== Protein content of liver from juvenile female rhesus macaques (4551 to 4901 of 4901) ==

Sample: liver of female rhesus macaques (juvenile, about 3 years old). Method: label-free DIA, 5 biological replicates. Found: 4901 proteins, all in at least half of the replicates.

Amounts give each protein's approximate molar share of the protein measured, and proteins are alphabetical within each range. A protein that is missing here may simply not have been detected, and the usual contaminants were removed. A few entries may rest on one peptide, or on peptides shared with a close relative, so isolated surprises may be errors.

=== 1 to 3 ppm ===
A0A1D5Q0H3; A0A1D5Q566; A0A1D5Q5U3; A0A1D5Q5X1; A0A1D5Q7L2; A0A1D5Q7V1; A0A1D5Q7Z6; A0A1D5Q851.
A0A1D5Q8Z9; A0A1D5Q9Q0; A0A1D5QDB5; A0A1D5QDD6; A0A1D5QDY3; A0A1D5QDY6; A0A1D5QIQ3; A0A1D5QK09.
A0A1D5QKR4; A0A1D5QLH9; A0A1D5QQI5; A0A1D5QUY2; A0A1D5QVU6; A0A1D5QWG2; Ig-like domain-containing protein (A0A1D5QWN5); A0A1D5QWW2.
A0A1D5QXU4; A0A1D5QY08; A0A1D5QY63; A0A1D5QZU9; A0A1D5R0M4; A0A1D5R1P4; A0A1D5R3C6; A0A1D5R6W1.
A0A1D5R721; A0A1D5R7S9; A0A1D5R9R3; A0A1D5RG28; A0A1D5RJM5; A0A1D5RJR6; Bile salt export pump (ABCB11) [F6SYV4]; ATP binding cassette subfamily C member 9 (ABCC9) [F7H7S7].
Lysosomal cobalamin transporter ABCD4 (ABCD4) [H9EW31]; sn-1-specific diacylglycerol lipase ABHD11 (ABHD11) [F7GT51]; Actin binding LIM protein family member 3 (ABLIM3) [F7F943]; Agrin (AGRN) [H9FU63]; Aryl hydrocarbon receptor (AHR) [F6VNI3]; non-specific serine/threonine protein kinase (AKT2) [F6QE96]; Dol-P-Man:Man(5)GlcNAc(2)-PP-Dol alpha-1,3-mannosyltransferase (ALG3) [A0A1D5QZL3]; Ankyrin repeat and MYND domain-containing protein 2 (ANKMY2) [A0A1D5QWV8].
Amine oxidase (AOC3) [A0A1D5QES5]; AP complex subunit sigma (AP1S2) [A0A1D5Q914]; AP-4 complex subunit epsilon (AP4E1) [F6UD43]; Amyloid beta A4 precursor protein-binding family B member 1-interacting protein (APBB1IP) [F6U6N7]; Rho GTPase-activating protein 12 (ARHGAP12) [F6SEY9]; Rho guanine nucleotide exchange factor 26 (ARHGEF26) [F7FCL2]; RBR-type E3 ubiquitin transferase (ARIH2) [A0A1D5QI49]; Arf-GAP with SH3 domain, ANK repeat and PH domain-containing protein 3 (ASAP3) [A0A1D5QA33].
BAG family molecular chaperone regulator 3 (BAG3) [F6R2V4]; Biorientation of chromosomes in cell division 1 like 1 (BOD1L1) [A0A1D5QXB9]; Translocase of inner mitochondrial membrane 29 (C19orf52) [H9ZF26]; Calcyphosin (CAPS) [F7HI93]; Cyclin Y (CCNY) [A0A1D5QM78]; CD163 molecule like 1 (CD163L1) [F7GPT4]; Complement component C1q receptor (CD93) [F7C9U4]; cyclin-dependent kinase (CDK19) [A0A1D5Q0C6].
CGG triplet repeat-binding protein 1 (CGGBP1) [F7BWR7]; Carbohydrate sulfotransferase (CHST9) [F7HNA0]; Cytoplasmic linker associated protein 1 (CLASP1) [A0A1D5Q126]; Chymase (CMA1) [F6SAJ2]; CCR4-NOT transcription complex subunit 10 (CNOT10) [F7GGC1]; Coiled-coil-helix-coiled-coil-helix domain-containing protein 8 (COA4) [F7E4U8]; Collagen type II alpha 1 chain (COL2A1) [F7B3R3]; Death domain-containing protein CRADD (CRADD) [A0A1D5QRW9].
Disheveled-associated activator of morphogenesis 1 (DAAM1) [F7GYF1]; Lariat debranching enzyme (DBR1) [F6V8K9]; RNA helicase (DDX60) [F7FXI3]; DENN domain containing 4A (DENND4A) [F7F9T9]; RNA helicase (DHX38) [F6Z0F9]; Diaphanous related formin 2 (DIAPH2) [F7HNB9]; DNA methyltransferase 1-associated protein 1 (DMAP1) [F6PT73]; Dynein axonemal assembly factor 10 (DNAAF10) [H9EU79].
DNL-type zinc finger (DNLZ) [F7DSH9]; Deoxynucleotidyltransferase terminal interacting protein 2 (DNTTIP2) [A0A1D5Q3I4]; Dystrobrevin (DTNA) [A0A1D5Q0U9]; Deoxyuridine 5'-triphosphate nucleotidohydrolase (DUT) [H9FQV9]; EEF1AKMT4-ECE2 readthrough transcript protein (EEF1AKMT4) [F6U0L7]; Transmembrane protein 201 (EGK_00204) [G7MGT1]; tRNA (uracil-5-)-methyltransferase homolog A (EGK_02797) [G7N399]; Ethanolamine kinase (EGK_03208) [G7N4F7].
Rabenosyn, RAB effector (EGK_03995) [G7N7T7]; Nucleoporin Nup160 (EGK_06282) [G7NDE9]; Octanoyl-[acyl-carrier-protein]:protein N-octanoyltransferase LIPT2, mitochondrial (EGK_06675) [G7NEB7]; Cytokine receptor-like factor 3 (EGK_08372) [G7NGT8]; N-sulfoglucosamine sulfohydrolase (EGK_09066) [G7NH74]; UBX domain-containing protein (EGK_09114) [G7NHB5]; Poly [ADP-ribose] polymerase (EGK_09178) [G7NJS8]; Metallophosphoesterase 1 (EGK_09518) [G7NKC0].
Nucleoside diphosphate-linked moiety X motif 19, mitochondrial (EGK_10425) [G7NLG0]; Glycogen synthase kinase-3 beta (EGK_11331) [G7MKE9]; Phosphatidate cytidylyltransferase, mitochondrial (EGK_11415) [G7MKQ1]; FYVE and coiled-coil domain-containing protein 1 (EGK_11716) [G7MIU3]; PDZ GRASP-type domain-containing protein (EGK_11784) [G7MJ05]; Uncharacterized protein (EGK_12973) [F6VJK7]; Conserved oligomeric Golgi complex subunit 4 (EGK_12984) [G7NR05]; Peroxisomal ATPase PEX1 (EGK_13943) [G7MLW6].
Ovarian zinc finger protein (EGK_15697) [G7MSV2]; Cytochrome P450 (EGK_15996) [G7MTL1]; SCAN box domain-containing protein (EGK_17792) [F6PPW5]; Tetratricopeptide repeat protein 9A (EGK_18338) [G7MYK0]; Ig-like domain-containing protein (EGK_18630) [G7MWW4]; UBX domain-containing protein 8 (EGK_18825) [G7N0U4]; Nucleolar GTP-binding protein 1 (EGK_19405) [G7N1H1]; CF120 protein (EGK_21334) [G8F166].
Elongation of very long chain fatty acids protein (ELOVL5) [A0A1D5RGS4]; ER membrane protein complex subunit 3 (EMC3) [G7MKR4]; Erbin (ERBIN) [F7CEY3]; Endoplasmic reticulum-Golgi intermediate compartment protein (ERGIC2) [F7AGJ9]; Serine/threonine-protein kinase/endoribonuclease IRE1 (ERN1) [F6WBI3]; Endothelial cell-selective adhesion molecule (ESAM) [F6THA2]; Exosome component 7 (EXOSC7) [F6T0A2]; Coagulation factor XIII A chain (F13A1) [F7D3L5].
Coagulation factor V (F5) [A0A1D5QJP4]; F6PW94; F6QTW0; F6SC78; F6SXG0; F6T840; F6U213; F6VDM0.
F6VE23; F6WN61; F6Y5F5; F6Z9D7; F7BYD2; F7C564; F7ESS2; F7FP28.
F7GTV9; F7GWP1; F7H239; F7HQ87; FAS-associated death domain protein (FADD) [G7NBN7]; Constitutive coactivator of peroxisome proliferator-activated receptor gamma (FAM120B) [A0A1D5QFK4]; Filamin A interacting protein 1 (FILIP1) [F6SBM7]; FLYWCH family member 2 (FLYWCH2) [F7C0Y1].
pre-rRNA processing protein FTSJ3 (FTSJ3) [F7DBK9]; G7NJH9; Ribosome-releasing factor 2, mitochondrial (GFM2) [A0A1D5RD26]; Gamma-glutamylaminecyclotransferase (GGACT) [F7GFS1]; GTPase, IMAP family member 7 (GIMAP7) [F6UIN0]; Golgin subfamily A member 7 (GOLGA7) [F7FQR1]; Golgi transport 1B (GOLT1B) [A0A1D5R1M2]; G protein-coupled receptor kinase (GRK2) [H9FQI5].
GSK3B interacting protein (GSKIP) [F7FES1]; Transcription initiation factor IIB (GTF2B) [F7HU28]; H9EQB0; H9H423; Hyaluronan binding protein 4 (HABP4) [F6WF23]; HECT-type E3 ubiquitin transferase (HERC1) [A0A1D5Q8J9]; Heteroous nuclear ribonucleoprotein L like (HNRNPLL) [A0A1D5RFB5]; 11-beta-hydroxysteroid dehydrogenase type 2 (HSD11B2) [F7H597].
I2CVM6; Interferon-induced protein 44 (IFI44) [F7C5I9]; Insulin-like growth factor-binding protein 6 (IGFBP6) [G7N736]; Inhibin subunit beta E (INHBC) [F7H9S4]; inositol-polyphosphate 5-phosphatase (INPP5A) [F7HTA8]; Integrator complex subunit 4 (INTS4) [F6R657]; Importin 9 (IPO9) [F6TZU5]; Potassium channel tetramerization domain containing 14 (KCTD14) [G7NEE9].
Kinesin-like protein KIF21A (KIF21A) [A0A1D5QNE6]; Kinesin-like protein (KIF2A) [A0A1D5QCA7]; Kelch domain containing 4 (KLHDC4) [F6Q2Y4]; Low-density lipoprotein receptor (LDLR) [A0A1D5QX54]; Lipoyl synthase, mitochondrial (LIAS) [A0A1D5QS99]; Prelamin-A/C (LMNA) [F6W890]; Schlafen family member 13 (LOC715706) [F7GET4]; Latent-transforming growth factor beta-binding protein 4 (LTBP4) [F7H9U1].
E3 ubiquitin-protein ligase listerin (LTN1) [F6SDK4]; alpha-1,2-Mannosidase (MAN1A2) [G7MFZ9]; Mitogen-activated protein kinase 14 (MAPK14) [F6V370]; Serine/threonine-protein kinase MARK2 (MARK2) [A0A1D5RDC4]; MCC regulator of WNT signaling pathway (MCC) [A0A1D5Q4C5]; Induced myeloid leukemia cell differentiation protein Mcl-1 isoform 1 (MCL1) [F7HUE9]; GATOR2 complex protein MIOS (MIOS) [A0A1D5QIT7]; Max-like protein X (MLX) [A0A1D5QWC0].
Vacuolar fusion protein MON1 homolog (MON1B) [A0A1D5Q1M5]; Large ribosomal subunit protein bL33m (MRPL33) [F7FM50]; Large ribosomal subunit protein mL42 (MRPL42) [G7N7Y8]; DNA mismatch repair protein (MSH2) [F6SXQ1]; DNA mismatch repair protein MSH3 (MSH3) [A0A1D5QCG3]; Metallothionein (MT1F) [F6QZL2]; Metallothionein (MT1X) [F7GC79]; Myotubularin related protein 6 (MTMR6) [F6XZI9].
NEDD4-binding protein 2-like 1 isoform 1 (N4BP2L1) [H9G1K2]; N-alpha-acetyltransferase 16, NatA auxiliary subunit (NAA16) [F7A1F8]; N-alpha-acetyltransferase 20 (NAA20) [G7N327]; N-alpha-acetyltransferase 25, NatB auxiliary subunit (NAA25) [F6QVJ9]; Neurochondrin (NCDN) [F7GQH7]; NADH:ubiquinone oxidoreductase complex assembly factor 8 (NDUFAF8) [G7NH88]; Neurofibromin (NF1) [A0A1D5QDG6]; Ephexin-1 (NGEF) [A0A1D5R9A9].
Niban apoptosis regulator 1 (NIBAN1) [F7CXT6]; Protein Niban 2 (NIBAN2) [F6RB06]; NLR family member X1 (NLRX1) [F7HTM8]; 60S ribosomal export protein NMD3 (NMD3) [G7MJD6]; NPC intracellular cholesterol transporter 1 (NPC1) [A0A1D5Q618]; 5'(3')-deoxyribonucleotidase, cytosolic type (NT5C) [F7C8U4]; N-terminal Xaa-Pro-Lys N-methyltransferase 1 (NTMT1) [F7HMB4]; Nucleoporin 43 (NUP43) [F6WYI5].
Homeodomain interacting protein kinase 1 (OLFML3) [F7FB04]; Oxysterol-binding protein (OSBPL9) [F6R3Q2]; Protein-L-isoaspartate O-methyltransferase domain-containing protein 1 (PCMTD1) [F7EGP9]; Astrocytic phosphoprotein PEA-15 (PEA15) [G7ME67]; Peroxisomal membrane protein PEX13 (PEX13) [F6U5E1]; Peroxisomal biosis factor 26 (PEX26) [F6SA75]; Glucose 1,6-bisphosphate synthase (PGM2L1) [F7HRY0]; Phosphoinositide 3-kinase regulatory subunit 4 (PIK3R4) [H9FTP6].
Plakophilin 4 (PKP4) [F6PTU9]; Pleckstrin (PLEK) [F7HM67]; Pleckstrin homology domain containing A5 (PLEKHA5) [A0A1D5R657]; Protein phosphatase 1 regulatory subunit 3B (PPP1R3B) [F6RLB0]; Serine/threonine-protein phosphatase 2A 56 kDa regulatory subunit (PPP2R5D) [A0A1D5Q2W9]; Protein kinase C (PRKCA) [H9EMT3]; Protein kinase C (PRKCI) [F6WY19]; Prospero homeobox 1 (PROX1) [G7MEK6].
Vitamin K-dependent protein Z (PROZ) [F6SB17]; Proteasome assembly chaperone 1 (PSMG1) [F6TGK5]; Phosphatidylserine synthase (PTDSS1) [F6ZWH1]; Tyrosine-protein phosphatase non-receptor type (PTPN2) [H9EUC7]; Receptor-type tyrosine-protein phosphatase alpha (PTPRA) [F6TLA3]; Receptor-type tyrosine-protein phosphatase zeta (PTPRZ1) [F7DJJ9]; glyceraldehyde-3-phosphate dehydrogenase (phosphorylating) (Q6IUG3); Ras-related protein Rab-12 (RAB12) [I0FPU8].
RB1-inducible coiled-coil protein 1 (RB1CC1) [A0A1D5QD68]; Reticulocalbin-3 (RCN2) [A0A1D5QPK9]; RAB11-binding protein RELCH (RELCH) [F6WEJ9]; Rhophilin-2 (RHPN2) [F6XDY7]; Regulator of MON1-CCZ1 complex (RMC1) [F7E5Z1]; RING finger protein 113A (RNF113A) [F6V216]; E3 ubiquitin-protein ligase RNF144A (RNF144A) [G7NB84]; Protein XRP2 (RP2) [G7NT32].
Replication protein A 14 kDa subunit (RPA3) [F6TGA8]; Protein S100 (S100A16) [H9Z3V3]; SR-related CTD associated factor 4 (SCAF4) [A0A1D5Q668]; Sterol regulatory element-binding protein cleavage-activating protein (SCAP) [H9FRI8]; SEC14 like lipid binding 3 (SEC14L3) [F6T392]; Serine incorporator 1 (SERINC1) [F6PRH2]; Alpha-1-antitrypsin (SERPINA7) [F7DIN9]; Serine/threonine-protein kinase SIK3 (SIK3) [A0A1D5Q6B4].
Solute carrier family 17 member 1 (SLC17A1) [F7HSG1]; Sodium/hydrogen exchanger (SLC9A9) [F6Y3P6]; SWI/SNF related, matrix associated, actin dependent regulator of chromatin, subfamily a, member 2 (SMARCA2) [A0A1D5Q2T8]; Survival of motor neuron-related-splicing factor 30 (SMNDC1) [F7CVM3]; Sorting nexin 13 (SNX13) [A0A1D5REA9]; Spondin-1 (SPON1) [H9EU02]; SPRY domain-containing protein 7 (SPRYD7) [H9ESI5]; Protein SSXT isoform 1 (SS18) [A0A1D5R9F8].
Type 2 lactosamine alpha-2,3-sialyltransferase (ST3GAL6) [F6YSN5]; Cohesin subunit SA (STAG2) [H9EMR3]; non-specific serine/threonine protein kinase (STK38) [F7D1P8]; Stonin-2 (STON2) [F7H5J4]; Striatin-4 (STRN4) [H9FTJ7]; Syntaxin-8 (STX8) [A0A1D5QV19]; Formylglycine-generating enzyme (SUMF1) [A0A1D5QCU8]; Tapasin-related protein (TAPBPL) [F7BYR4].
TBC1 domain family member 2B (TBC1D2B) [A0A1D5QUC9]; V-type proton ATPase subunit a (TCIRG1) [F7EFJ0]; Tissue factor pathway inhibitor (TFPI) [A0A1I7Q465]; Transferrin receptor protein 1 (TFRC) [F6UX47]; THO complex subunit 3 (THOC3) [F6Y3W7]; Mitochondrial import inner membrane translocase subunit (TIMM10B) [F7C8X4]; Translocase of inner mitochondrial membrane 17B (TIMM17B) [F6S5R4]; DNA topoisomerase (TOP3B) [F6QNQ6].
Torsin family 1 member B (TOR1B) [F7GVH5]; Trafficking protein particle complex subunit 11 (TRAPPC11) [F7GY16]; Tripartite motif-containing protein 26 (TRIM26) [Q5TM56]; Tetratricopeptide repeat protein 39B (TTC39B) [A0A1D5Q781]; Peroxisomal leader peptide-processing protease (TYSND1) [I2CV44]; Ubiquitin associated protein 2 (UBAP2) [F7F9H6]; Ubiquitin-like domain-containing CTD phosphatase 1 (UBLCP1) [F6VI02]; Ubiquilin-4 (UBQLN4) [F6R260].
E3 ubiquitin-protein ligase (UBR2) [F6VQB6]; Ubiquitin carboxyl-terminal hydrolase (USP4) [G7MIM7]; USP6 N-terminal like (USP6NL) [A0A1D5R538]; Vacuolar protein sorting 13 homolog A (VPS13A) [F7AQS2]; Vacuolar protein sorting-associated protein 18 homolog (VPS18) [F7G761]; Vacuolar protein sorting-associated protein 53 homolog (VPS53) [A0A1D5R5D8]; WASH complex subunit 5 (WASHC5) [H9G2L5]; Ribosome biogenesis protein WDR12 (WDR12) [G7N8P8].
WD repeat-containing protein 13 (WDR13) [F6S8M5]; WD repeat-containing protein 41 (WDR41) [A0A1D5QT46]; E3 ubiquitin-protein ligase (WWP1) [F7HIU5]; Protein yippee-like (YPEL5) [F6Y2U2]; YY1 transcription factor (YY1) [A0A1D5R1Y3]; Carboxypeptidase B2 (ZC3H13) [F7HQV3]; Zinc finger protein with KRAB and SCAN domains 1 (ZKSCAN1) [F6UAQ9]; Zinc finger protein 787 (ZNF787) [F6ZIP9].
Centromere/kinetochore protein zw10 homolog (ZW10) [F7GVG6].

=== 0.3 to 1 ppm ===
Probable ATP-dependent RNA helicase DDX56 (A0A1D5QAL8); A0A1D5QHE9; A0A1D5QKY5; A0A1D5QM80; A0A1D5QZC0; A0A1D5RBR3; A0A1D5RL85; ATP binding cassette subfamily F member 2 (ABCF2) [F7H1X2]; ATP-binding cassette sub-family G member 8 (ABCG8) [F7H0X8]; ADP-ribosylhydrolase ARH1 (ADPRH) [F6REF0]; Polyamine-transporting ATPase 13A3 (ATP13A3) [F7FSF5]; Mitochondrial inner membrane protease ATP23 (ATP23) [G7N7I2]; Beta-1,4-galactosyltransferase (B4GALT1) [F6WPI5]; glucosylceramide beta-1,4-galactosyltransferase (B4GALT5) [F6UWL7].
Coiled-coil domain containing 126 (CCDC126) [F6VKK5]; CDC42 small effector protein 1 (CDC42SE1) [F6T0R1]; Cytoplasmic FMR1-interacting protein (CYFIP2) [A0A1D5QUW3]; DENN domain containing 4C (DENND4C) [F7HT26]; 2-(3-amino-3-carboxypropyl)histidine synthase subunit 1 (DPH1) [F6XHU1]; Ephrin-A1 (EFNA1) [F7GEC5]; Low density lipoprotein receptor adapter protein 1 (EGK_00396) [G7MHP8]; Sushi domain-containing protein (EGK_01827) [G7MF04]; Alpha-L-fucosidase (EGK_15287) [G7MQ76]; Microtubule-associated protein 1B (EGK_16567) [G7MU92]; Solute carrier family 25 member 16 (EGK_19798) [G7N2C3]; Uncharacterized protein (EGK_20396) [G7NT06]; Bis(5'-adenosyl)-triphosphatase ENPP4 (ENPP4) [F7GTS7]; Fucose-1-phosphate guanylyltransferase isoform 1 (FPGT) [H9EZC6].
Hydroxylysine kinase (HYKK) [G7MYG0]; Interferon induced protein with tetratricopeptide repeats 1 (IFIT1) [H9FTY1]; KIAA0100 (KIAA0100) [A0A1D5Q1M8]; Leucyl-cystinyl aminopeptidase (LNPEP) [F7A1I2]; Lymphotoxin beta receptor (LTBR) [A0A1D5QP89]; Muscle RAS onco homolog (MRAS) [F7BXD0]; Maestro heat like repeat family member 1 (MROH1) [A0A1D5RAA9]; Negative elongation factor complex member C/D (NELFCD) [A0A1D5RAZ2]; Nucleolar protein 3 (NOL3) [F6UJ43]; Profilin (PFN2) [H9ENP0]; R3H domain and coiled-coil containing 1 (R3HCC1) [A0A1D5RCD5]; Ran guanine nucleotide release factor (RANGRF) [F7FV40]; Ammonium transporter Rh type A (RHAG) [F7HDD1]; Regulatory-associated protein of mTOR (RPTOR) [F6QEI3].
Scavenger receptor class F member 1 (SCARF1) [F7DJW3]; SH3 and multiple ankyrin repeat domains 2 (SHANK2) [F7BTS3]; Sharpin (SHARPIN) [F6X2J2]; Spermatosis associated serine rich 2 (SPATS2) [A0A1D5Q1W0]; S1 RNA-binding domain-containing protein 1 (SRBD1) [F7E7F1]; U6 snRNA-associated Sm-like protein LSm1 (STAR) [G7MZ45]; TBC1 domain family member 22A (TBC1D22A) [A0A1D5QKI7]; Protein-tyrosine sulfotransferase (TPST1) [F7EYW8]; Ubiquitin domain containing 2 (UBTD2) [F7EPB7]; Wings apart-like protein homolog (WAPL) [F6ZUH3].

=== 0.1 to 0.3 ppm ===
A0A1D5RG09; Matrix metalloproteinase-9 (MMP9).